Title: Toxoplasma gondii TGGT1_249990 (Microtubule-binding protein) [S7V0P7]

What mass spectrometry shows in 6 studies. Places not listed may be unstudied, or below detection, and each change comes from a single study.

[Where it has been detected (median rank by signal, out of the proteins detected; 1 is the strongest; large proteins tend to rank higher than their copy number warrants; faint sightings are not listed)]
  cultured cells — #310 of 2600 (1 study)
  tachyzoites — #600 of 4400 (3 studies, 380 to 880)

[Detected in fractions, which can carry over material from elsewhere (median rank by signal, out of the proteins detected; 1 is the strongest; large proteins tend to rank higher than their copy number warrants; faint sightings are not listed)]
  tachyzoites, cytoskeleton — #94 of 980 (1 study)

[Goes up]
  cultured human cells; Toxoplasma gondii infection vs uninfected: quantified only in infected (n=6)
  Toxoplasma gondii GT1 tachyzoites purified from infected human foreskin fibroblast cultures; iron depletion (deferoxamine) vs control: 1.8x (n=3)